**Extracellular sulfatase (SULF2), Chlorocebus sabaeus [A0A0D9RQZ3]**

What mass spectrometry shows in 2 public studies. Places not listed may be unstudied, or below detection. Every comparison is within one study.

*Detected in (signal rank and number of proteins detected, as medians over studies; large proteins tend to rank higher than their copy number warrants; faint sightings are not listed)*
Vero E6 cells — no. 3000 of 6100 (1 study)
COS-7 cells — no. 4700 of 7900 (1 study)
Vero E6 cells (Chlorocebus sabaeus with Severe acute respiratory syndrome coronavirus 2) — no. 4200 of 6100 (1 study)

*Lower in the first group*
SARS-CoV-2 infection (24 h) vs mock [Vero E6 African green monkey kidney cells]: 1.7× (n=3)